## Homo sapiens ANKFY1, Rabankyrin-5 [Q9P2R3] (entries 1 to 288 of 866)

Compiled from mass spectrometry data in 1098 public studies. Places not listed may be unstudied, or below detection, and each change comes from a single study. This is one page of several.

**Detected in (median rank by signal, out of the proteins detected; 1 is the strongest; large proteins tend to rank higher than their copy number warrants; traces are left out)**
* HCT-15 cells — #330 of 5400 (1 study)
* blood — #300 of 3400 (1 study)
* cervical squamous cell carcinoma cells — #490 of 6300 (1 study)
* synovial membrane — #520 of 7000 (1 study)
* MRC-5 cells (Homo sapiens with Simian adenovirus Y25 with Severe acute respiratory syndrome coronavirus 2) — #480 of 5900 (1 study)
* LM2 cells — #540 of 7400 (1 study)
* iPSC-derived neural cells — #590 of 8300 (1 study)
* urothelial cells (Homo sapiens with BK polyomavirus) — #570 of 7500 (1 study)
* iPSC-derived neuronal cells — #580 of 7600 (1 study)
* renal proximal tubular epithelial cells — #580 of 7500 (1 study)
* iris — #360 of 2800 (1 study)
* urothelial cells — #590 of 7500 (1 study)
* renal proximal tubular epithelial cells (Homo sapiens with BK polyomavirus) — #620 of 7500 (1 study)
* olfactory neuroepithelial cells — #410 of 2900 (1 study)
* HEK293T cells (Homo sapiens with Severe acute respiratory syndrome coronavirus 2) — #550 of 5200 (1 study)
* cultured breast cell line — #650 of 6900 (1 study)
* Flp-In 293 cells — #710 of 7700 (1 study)
* OCI-Ly1 cells — #730 of 7900 (1 study)
* retinal pigment epithelium — #700 of 7100 (1 study)
* A549-hACE2 cells — #680 of 6700 (1 study)
* MDA-MB-231-LM2 cells — #620 of 5600 (1 study)
* A549-hACE2 cells (Homo sapiens with Severe acute respiratory syndrome coronavirus 2) — #680 of 6700 (1 study)
* differentiated neural progenitor cells — #670 of 5900 (1 study)
* HEK293 Flp-In cells — #800 of 8400 (1 study)
* intermediate monocytes — #560 of 4100 (1 study)
* MEL202 R625G-DEG cells — #790 of 7900 (1 study)
* iPSC-derived retinal pigment epithelium — #790 of 7600 (1 study)
* SK-BR-3 cells — #700 of 5600 (1 study)
* circulating osteoprogenitor cells — #510 of 2900 (1 study)
* myospheres — #480 of 2500 (1 study)
* substantia nigra — #690 of 5000 (2 studies, 380 to 1000)
* GSC456 glioblastoma stem cells — #820 of 7000 (1 study)
* fibroblasts (Homo sapiens with Murine respirovirus) — #840 of 7300 (1 study)
* SiHa cells (Homo sapiens with Human papillomavirus type 16) — #640 of 3900 (1 study)
* A549 cells (Homo sapiens with Simian adenovirus Y25 with Severe acute respiratory syndrome coronavirus 2) — #820 of 6400 (1 study)
* BT-549 cells — #810 of 5900 (4 studies, 550 to 1600)
* Ewing sarcoma xenograft tumors (Homo sapiens with Mus musculus) — #800 of 5600 (1 study)
* UPMM2 cells — #590 of 3000 (1 study)
* bone marrow stromal stem cells — #660 of 3700 (1 study)
* lentoid bodies — #1000 of 8700 (1 study)
* tumor — #880 of 6200 (1 study)
* TIG-3 cells — #910 of 6700 (1 study)
* kidney tubulointerstitium — #950 of 6800 (1 study)
* osteoblasts — #1100 of 7100 (1 study)
* embryoid bodies — #1100 of 7200 (1 study)
* pleura — #960 of 5500 (1 study)
* iPSC-derived cortical neurons — #950 of 5500 (2 studies, 420 to 1500)
* organotypic epidermis — #1100 of 6700 (1 study)
* mammary epithelial and breast cancer cell lines — #860 of 4300 (1 study)
* TEX cells — #1100 of 6800 (1 study)
* iPSC-derived astrocytes (Homo sapiens with JC polyomavirus) — #1200 of 7600 (1 study)
* HFFF2 cells — #1100 of 6700 (1 study)
* kidney tubular epithelial cells — #1300 of 9200 (1 study)
* A549 cells (Homo sapiens with Influenza B virus) — #1000 of 5300 (1 study)
* NCI-H1568 cells — #1200 of 7200 (1 study)
* entorhinal cortex — #980 of 4800 (1 study)
* mesangial cells — #1200 of 6800 (1 study)
* glioblastoma tumor — #810 of 3100 (1 study)
* HCCLM3 cells — #1100 of 5800 (1 study)
* MCF7-TR cells — #810 of 3100 (1 study)
* SNU-C5 cells (Homo sapiens with Escherichia coli) — #1400 of 9100 (1 study)
* prefrontal cortex — #1300 of 8500 (1 study)
* skeletal muscle myotubes — #860 of 3400 (2 studies, 280 to 1400)
* pluripotent stem cell-derived neurons — #940 of 4100 (1 study)
* luminal progenitor cells — #1100 of 5800 (1 study)
* iPSC-derived neurons — #1200 of 6800 (6 studies, 1000 to 2700)
* U251 cells — #1100 of 5400 (3 studies, 820 to 3600)
* CD4+CCR6+ T cells — #1100 of 5000 (1 study)
* iPSC-derived microglia — #1000 of 4800 (4 studies, 920 to 1200)
* HFFF-TERT fibroblasts (Homo sapiens with human cytomegalovirus) — #1100 of 5800 (1 study)
* HFFF-TERT fibroblasts — #1300 of 6900 (2 studies, 1000 to 1500)
* premotor cortex — #930 of 3700 (1 study)
* synovial fibroblasts — #1200 of 6000 (1 study)
* red blood cells — #440 of 840 (3 studies, 440 to 620)
* HFFF-TERT fibroblasts (Homo sapiens with Human betaherpesvirus 5) — #1300 of 7000 (2 studies, 930 to 1600)
* A549 cells (Homo sapiens with Human adenovirus C serotype 5) — #1200 of 5600 (1 study)
* A1847 cells — #1000 of 4400 (1 study)
* midbrain organoids — #1000 of 4400 (2 studies, 990 to 1100)
* macrophages — #930 of 3600 (2 studies, 710 to 1200)
* LS1034 cells — #1400 of 7900 (1 study)
* UPMD2 cells — #880 of 3200 (1 study)
* medulloblastoma tumor — #1400 of 8300 (1 study)
* vertebra bone marrow — #1200 of 5400 (1 study)
* HFFF-TERT fibroblasts (Homo sapiens with Vaccinia virus) — #1300 of 6900 (2 studies, 1000 to 1600)
* NALM-6 cells — #1400 of 8100 (1 study)
* SNU-C5 cells — #1400 of 8000 (1 study)
* giant cell tumor of bone cells — #1300 of 7000 (1 study)
* ovarian clear cell carcinoma cells — #1300 of 6100 (1 study)
* medulloblastoma — #1400 of 7700 (2 studies)
* melanoma — #1400 of 7300 (3 studies, 1300 to 2600)
* epidermis — #740 of 2100 (2 studies, 410 to 1100)
* fibroblasts (Homo sapiens with human cytomegalovirus) — #1300 of 6600 (1 study)
* glioblastoma cells — #1100 of 4800 (6 studies, 580 to 1800)
* SCC13 cells — #1100 of 4400 (1 study)
* hTERT RPE-1 cells — #1400 of 7100 (3 studies, 1000 to 2100)
* iPSC-derived macrophages — #1100 of 4500 (4 studies, 840 to 1400)
* hippocampal graft (Homo sapiens with Mus musculus) — #1500 of 7600 (1 study)
* memory T cells — #1200 of 5500 (1 study)
* frontal lobe — #910 of 3000 (1 study)
* NB1 cells — #1500 of 8300 (2 studies, 540 to 2500)
* stem cell-derived cerebral organoids — #1300 of 5600 (1 study)
* induced neurons — #1300 of 5900 (5 studies, 1100 to 2000)
* endothelial cells — #1100 of 4300 (1 study)
* ReN-derived astrocytes — #820 of 2300 (1 study)
* pancreas — #1400 of 6200 (3 studies, 1100 to 2400)
* intestinal epithelial cell monolayers — #1300 of 5500 (1 study)
* THP-1 macrophages (Homo sapiens with Vaccinia virus) — #1500 of 7200 (1 study)
* HFFF2 cells (Homo sapiens with Human betaherpesvirus 5) — #1400 of 6800 (1 study)
* A-498 cells — #1300 of 5300 (2 studies, 990 to 1500)
* meibomian gland carcinoma cells — #1100 of 3800 (1 study)
* olfactory bulb — #960 of 3000 (2 studies, 750 to 1200)
* SK-MEL-28 cells — #1800 of 11000 (1 study)
* bladder cancer cell lines — #1200 of 4900 (1 study)
* mature monocyte-derived dendritic cells — #1100 of 3800 (1 study)
* CA1 region of hippocampus — #1300 of 5300 (1 study)
* foreskin fibroblasts — #1300 of 5100 (2 studies, 660 to 1900)
* adrenal gland — #1400 of 6300 (3 studies, 1100 to 2300)
* dermis — #890 of 2500 (2 studies, 470 to 1300)
* cardiac endothelial cells — #1600 of 8400 (1 study)
* ARPE-19 cells — #1400 of 6600 (2 studies, 1000 to 1900)
* PNT1A cells — #1300 of 5300 (1 study)
* limbal epithelial stem cells — #1200 of 4100 (1 study)
* head and neck squamous cell carcinoma tumor — #1700 of 9200 (1 study)
* perirhinal cortex — #1300 of 4900 (1 study)
* WM239A cells — #1500 of 7200 (1 study)
* monocyte-derived mature dendritic cells — #1100 of 3900 (1 study)
* naive T cells — #1300 of 5400 (1 study)
* cholangiocytes — #1600 of 7500 (1 study)
* placenta barrier model — #1500 of 7000 (1 study)
* KBM-7 cells — #1600 of 7500 (1 study)
* HAP1 cells — #1500 of 7000 (12 studies, middle half 1400 to 2600)
* liver spheroids — #1400 of 5900 (1 study)
* mature monocyte-derived dendritic cells (Homo sapiens with human herpesvirus 2) — #1100 of 3800 (1 study)
* UPMM3 cells — #1100 of 3200 (1 study)
* HaCaT cells (Homo sapiens with Human alphaherpesvirus 1) — #1400 of 5800 (1 study)
* pancreatic neuroendocrine neoplasm — #1500 of 7000 (1 study)
* OVCAR-8 cells — #1400 of 6000 (3 studies, 990 to 2200)
* urinary bladder — #1300 of 4600 (1 study)
* bronchial epithelial cells — #1300 of 4600 (2 studies, 460 to 2100)
* white matter — #1100 of 3600 (3 studies, 590 to 1200)
* cortical organoids — #1300 of 4900 (4 studies, 430 to 1700)
* Hep3B2.1-7 cells — #1500 of 6600 (1 study)
* skull bone marrow — #1200 of 4300 (1 study)
* GP2d cells — #1500 of 6200 (1 study)
* N/TERT-1 keratinocytes — #1600 of 6900 (1 study)
* HUVEC-CS cells — #1500 of 5900 (1 study)
* WI-38 cells — #950 of 2500 (1 study)
* LX-2 cells — #1600 of 7300 (2 studies, 1400 to 1900)
* MRC-5 cells — #1300 of 4700 (2 studies, 450 to 2200)
* KM12L4a cells — #1400 of 5600 (1 study)
* monocyte-derived mature dendritic cells (Homo sapiens with Human alphaherpesvirus 2) — #1200 of 3900 (1 study)
* pancreatic tumor — #1400 of 5100 (4 studies, 1200 to 1700)
* mesenchymal stem cells — #1500 of 6300 (3 studies, 720 to 1700)
* podocytes — #1000 of 2900 (1 study)
* Hs 578T cells — #1500 of 5600 (2 studies, 1000 to 1900)
* DKFZ-BT66 cells — #1500 of 5700 (1 study)
* JJN-3 cells — #1800 of 8400 (1 study)
* LS180 cells — #2000 of 11000 (1 study)
* A549 cells — #1600 of 6300 (27 studies, middle half 1100 to 1900)
* Panc-1 cells — #1600 of 6600 (5 studies, 160 to 3100)
* BJ-5ta cells — #1600 of 6400 (1 study)
* BJ fibroblasts — #980 of 2500 (1 study)
* Tig120 fibroblasts — #1200 of 3500 (1 study)
* paraganglioma — #1200 of 3500 (1 study)
* THP-1 cells (Homo sapiens with Semliki Forest virus) — #1400 of 4900 (1 study)
* HLE-B3 cells — #1300 of 4600 (1 study)
* 92-1 cells — #1100 of 2900 (1 study)
* microglia — #1700 of 7200 (1 study)
* SNU-387 cells — #1600 of 6300 (2 studies, 140 to 3000)
* dental pulp stem cells — #1300 of 4400 (1 study)
* hippocampus — #1300 of 4200 (3 studies, 1000 to 2100)
* iPSC-derived astrocytes — #1600 of 6800 (4 studies, 1300 to 2200)
* kidney endothelial cells — #1800 of 8500 (1 study)
* 293T cells (Homo sapiens with Severe acute respiratory syndrome coronavirus 2) — #1700 of 7600 (1 study)
* RERF-LC-KJ cells — #1100 of 3300 (1 study)
* T47D cells — #1500 of 5600 (5 studies, 620 to 1800)
* high-grade glioma — #1200 of 3500 (2 studies, 1000 to 1300)
* mature monocyte-derived dendritic cells (Homo sapiens with human herpesvirus 1) — #1200 of 3800 (1 study)
* reticulocytes — #690 of 1200 (1 study)
* K029A cells — #1700 of 6600 (1 study)
* LNCaP cells — #1600 of 6300 (5 studies, 1100 to 3500)
* glioma stem cells — #1700 of 7000 (3 studies, 1200 to 4600)
* pancreatic duct-like organoids — #1500 of 5200 (2 studies, 1200 to 1800)
* motor cortex — #1100 of 3000 (1 study)
* lung endothelial cells — #1900 of 8500 (1 study)
* blood outgrowth endothelial cells — #1900 of 8300 (1 study)
* cancer-associated fibroblasts — #1700 of 6700 (2 studies, 1600 to 1700)
* endothelial colony forming cells — #1900 of 8300 (1 study)
* MCF7 and T47D cells — #1800 of 7400 (1 study)
* OECM-1 cells — #1700 of 6700 (1 study)
* NCI-H929 cells — #1900 of 8500 (1 study)
* brainstem — #1300 of 4000 (1 study)
* liver endothelial cells — #1900 of 8400 (1 study)
* QBI-293 cells — #1800 of 7000 (1 study)
* differentiated neurons — #1200 of 3200 (1 study)
* iPSC-derived endothelial cells — #1700 of 6700 (1 study)
* ovarian tumor — #1800 of 7300 (3 studies, 1800 to 2800)
* H292 cells — #870 of 1700 (1 study)
* HFF-1 cells (Homo sapiens with Human betaherpesvirus 5) — #1500 of 5100 (1 study)
* 1BR3-hTERT cells — #1800 of 7400 (1 study)
* skin fibroblasts — #1400 of 4100 (7 studies, 600 to 2300)
* A549 cells (Homo sapiens with Influenza A virus) — #1800 of 7100 (4 studies, 1000 to 2200)
* meninges — #1200 of 3100 (1 study)
* valve interstitial cells — #1900 of 7600 (1 study)
* myoblasts — #1200 of 3400 (1 study)
* esophagus — #1600 of 5900 (2 studies, 1600 to 1700)
* temporal cortex — #1500 of 4800 (2 studies, 1400 to 1500)
* trophectoderm stem cells — #1200 of 3000 (1 study)
* myoblasts (Homo sapiens with Zika virus) — #1200 of 3300 (1 study)
* UM-UC-3 cells — #1400 of 4100 (2 studies, 1100 to 1700)
* brown adipocytes — #1200 of 3100 (1 study)
* COR-L24 cells — #2000 of 8500 (1 study)
* LNCaP AI cells — #1800 of 6700 (1 study)
* skin organoid epidermis — #1800 of 7100 (1 study)
* 1321N1 cells — #2300 of 11000 (1 study)
* CD34+ hematopoietic stem/progenitor cells — #1800 of 7000 (1 study)
* HUVEC — #1700 of 6300 (6 studies, 1400 to 3400)
* monocyte-derived mature dendritic cells (Homo sapiens with Human alphaherpesvirus 1) — #1400 of 3900 (1 study)
* brain — #1500 of 4700 (5 studies, 940 to 1900)
* H226 cells — #1200 of 3100 (1 study)
* peripheral blood mononuclear cells — #1700 of 6100 (4 studies, 1100 to 3000)
* BLM cells — #1900 of 7700 (1 study)
* HCA2 fibroblasts — #980 of 2000 (1 study)
* Huh7 cells — #1900 of 7500 (8 studies, middle half 1700 to 3100)
* U1 cells (Homo sapiens with Human immunodeficiency virus 1) — #1800 of 6400 (1 study)
* MKL-1 cells (Homo sapiens with Merkel cell polyomavirus) — #1400 of 3900 (1 study)
* cerebellum — #1400 of 3700 (5 studies, 630 to 2300)
* SGBS preadipocytes — #1100 of 2600 (1 study)
* intervertebral disc — #830 of 1400 (1 study)
* kidney cortex — #1500 of 4600 (2 studies, 1300 to 1700)
* A549 cells (Homo sapiens with Severe acute respiratory syndrome coronavirus 2) — #1400 of 4100 (4 studies, 850 to 2000)
* breast — #1700 of 5900 (3 studies, 1200 to 1800)
* H460 cells — #1800 of 6500 (1 study)
* enteroids — #1800 of 6300 (1 study)
* brain endothelial cells — #2100 of 8500 (1 study)
* SW1990 cells — #1900 of 7000 (1 study)
* kidney — #1500 of 4200 (4 studies, 1300 to 2100)
* osteosarcoma cells — #1900 of 7100 (1 study)
* KURAMOCHI cells — #1600 of 5100 (1 study)
* cerebral cortex — #1700 of 5500 (5 studies, 1300 to 1900)
* SaOS-2 cells — #1700 of 5400 (2 studies, 1500 to 1800)
* brain microvascular endothelial cells — #1600 of 4900 (5 studies, 1400 to 2400)
* Ramos cells — #1800 of 6600 (3 studies, 1500 to 2200)
* Ewing sarcoma cells — #1900 of 7300 (1 study)
* A549-ACE2 cells — #1700 of 5700 (3 studies, 1300 to 2200)
* BT-474 cells — #1700 of 5800 (4 studies, 580 to 2700)
* bone marrow plasma cells — #1500 of 4400 (2 studies, 1200 to 1800)
* choroid plexus organoids — #1800 of 6300 (1 study)
* WaGa cells (Homo sapiens with Merkel cell polyomavirus) — #1500 of 4200 (1 study)
* skin — #1400 of 3600 (8 studies, middle half 1200 to 1500)
* T24 cells — #1700 of 5700 (3 studies, 1300 to 2700)
* monocyte-derived macrophages — #1500 of 4300 (9 studies, middle half 1400 to 1700)
* prostate cancer organoids — #1900 of 7100 (1 study)
* blood neutrophils — #1500 of 4000 (7 studies, 1200 to 1800)
* epidermis of skin equivalent — #1400 of 3700 (1 study)
* A549-ACE2 cells (Homo sapiens with Severe acute respiratory syndrome coronavirus 2) — #1800 of 5700 (3 studies, 1200 to 2100)
* H1299 cells — #2000 of 7300 (3 studies, 1700 to 2300)
* BT-20 cells — #1800 of 6000 (2 studies, 1400 to 2200)
* neural stem cell spheroids — #1200 of 2600 (1 study)
* anterior lens capsule — #1700 of 5500 (1 study)
* bone marrow mesenchymal stem cells — #1700 of 5500 (2 studies, 1200 to 2300)
* skin-derived mast cells — #1500 of 4100 (1 study)
* bile — #1100 of 2000 (2 studies, 1000 to 1100)
* occipital cortex — #1500 of 3800 (1 study)
* neural progenitor cells — #2000 of 7300 (3 studies, 1900 to 2200)
* HPAC cells — #1900 of 6100 (1 study)
* blood platelets — #1400 of 3700 (2 studies, 940 to 1900)
* ACHN cells — #1400 of 3400 (1 study)
* fibroblasts — #1800 of 5700 (6 studies, 830 to 2400)
* MD55A3 cells — #2100 of 7700 (1 study)
* Burkitt lymphoma tumor — #1700 of 4900 (1 study)
* liver — #1600 of 4700 (19 studies, middle half 1400 to 2200)
* AML blasts — #1800 of 5800 (2 studies, 1600 to 2000)
* Ishikawa cells — #1800 of 5400 (2 studies, 1100 to 2400)
* bone marrow reticulocytes — #1000 of 1700 (1 study)
* lung — #1500 of 4000 (8 studies, middle half 1300 to 1700)
* nasal mucosa — #1500 of 4000 (1 study)
* MIA PaCa-2 cells — #1800 of 5600 (10 studies, middle half 1300 to 2100)
* PSN1 cells — #2300 of 8900 (1 study)
* carotid atherosclerotic plaque — #1600 of 4400 (1 study)
* RKO cells — #1900 of 5900 (7 studies, 1100 to 2600)
* HMC3 cells — #2200 of 8100 (2 studies, 2000 to 2400)
* craniopharyngioma — #1500 of 3600 (1 study)
* H9 embryonic stem cells — #1600 of 4600 (1 study)
* iPSC-derived myoblasts — #1800 of 5700 (1 study)
* neural stem cells — #2200 of 8400 (2 studies, 2000 to 2500)
* medulla oblongata — #1300 of 2900 (1 study)
* breast tumor — #1700 of 4600 (5 studies, 1100 to 2900)